**C4B63_41g229, Flagellum attachment zone protein 2 in Trypanosoma cruzi**

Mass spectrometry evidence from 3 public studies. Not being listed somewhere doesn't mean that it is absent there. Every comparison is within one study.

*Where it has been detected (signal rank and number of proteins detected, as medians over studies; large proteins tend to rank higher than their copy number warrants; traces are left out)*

- cultured cells (Trypanosoma cruzi with Rattus norvegicus) | rank 170 of 3100 (1 study)
- cultured cells | rank 310 of 3200 (1 study)
- trypomastigotes | rank 840 of 2300 (1 study)

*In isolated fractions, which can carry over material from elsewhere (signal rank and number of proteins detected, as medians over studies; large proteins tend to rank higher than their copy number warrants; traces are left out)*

- cultured cells, soluble fraction | rank 420 of 2000 (1 study)

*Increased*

- metacyclic trypomastigotes vs epimastigotes — Trypanosoma cruzi Sylvio X10 metacyclic trypomastigotes purified from culture vs Trypanosoma cruzi Sylvio X10 epimastigotes from axenic culture — 2.1-fold (n=4)
- amastigotes vs epimastigotes — Trypanosoma cruzi Sylvio X10 amastigotes purified from infected H9-C2 cardiomyocyte cultures vs Trypanosoma cruzi Sylvio X10 epimastigotes from axenic culture — 1.7-fold (n=4)
- cell-derived trypomastigotes vs epimastigotes — Trypanosoma cruzi Sylvio X10 cell culture-derived trypomastigotes from infected H9-C2 cardiomyocyte cultures vs Trypanosoma cruzi Sylvio X10 epimastigotes from axenic culture — 1.8-fold (n=4)